# Diacylglycerol O-acyltransferase 1 (DGAT1), Arabidopsis thaliana

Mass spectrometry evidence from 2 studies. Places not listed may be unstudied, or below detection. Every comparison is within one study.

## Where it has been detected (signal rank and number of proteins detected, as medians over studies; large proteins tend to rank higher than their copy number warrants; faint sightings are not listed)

- seed: no. 3900 of 7800 (1 study)

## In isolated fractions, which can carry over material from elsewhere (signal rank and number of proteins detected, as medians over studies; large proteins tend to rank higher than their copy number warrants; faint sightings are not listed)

- seed, polysomes: no. 1100 of 5300 (1 study)
- seed, monosomes: no. 1900 of 6300 (1 study)

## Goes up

- Cvi-0 vs Col-0, imbibed seeds, monosomal fraction — seeds of Arabidopsis thaliana accession Cvi-0 vs seeds of Arabidopsis thaliana accession Col-0 — 2.7× (n=3)

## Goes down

- imbibed (48 h) vs after-ripened seeds, monosomal fraction — seeds of Arabidopsis thaliana accession Col-0 — 4.4× (n=3)
- imbibed (48 h) vs after-ripened seeds, monosomal fraction — seeds of Arabidopsis thaliana accession Cvi-0 — 2.4× (n=3)